Title: XP_020940040.1 – PDZ and LIM domain protein 7 isoform X6 in Sus scrofa

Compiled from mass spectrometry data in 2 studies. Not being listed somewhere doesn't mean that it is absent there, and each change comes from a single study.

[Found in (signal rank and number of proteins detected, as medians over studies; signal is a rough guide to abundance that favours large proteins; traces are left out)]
- triceps brachii muscle [#180 of 950 (1 study)]
- biceps femoris muscle [#200 of 910 (1 study)]
- skeletal muscle [#550 of 1800 (2 studies, 400 to 700)]
- skeletal muscle (thigh) [#730 of 1700 (1 study)]
- skeletal muscle (upper arm) [#1100 of 1600 (1 study)]

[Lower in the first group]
- skeletal muscle of domestic pigs | DMD exon 52 deletion vs wild type, younger than 1 week | quantified only in WT <1 week (n=4)
- skeletal muscle of domestic pigs | DMD exon 52 deletion vs wild type, 4 months old | 2× (n=4)